Cryptococcus neoformans CNAG_01332 (Small subunit ribosomal protein S24e) [J9VKN9]

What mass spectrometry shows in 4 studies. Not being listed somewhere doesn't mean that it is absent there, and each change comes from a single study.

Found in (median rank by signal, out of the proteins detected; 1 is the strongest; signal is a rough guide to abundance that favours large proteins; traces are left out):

* cultured cells; #420 of 2700 (3 studies, 310 to 1400)

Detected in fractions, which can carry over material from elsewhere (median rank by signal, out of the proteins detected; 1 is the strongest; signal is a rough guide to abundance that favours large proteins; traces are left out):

* cultured cells, cytoplasm; #240 of 820 (1 study)

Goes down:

* Cryptococcus neoformans KN99 cells; DMEM at 37°C and 5% CO2 vs YPD at 30°C, wild type: 2-fold (n=4)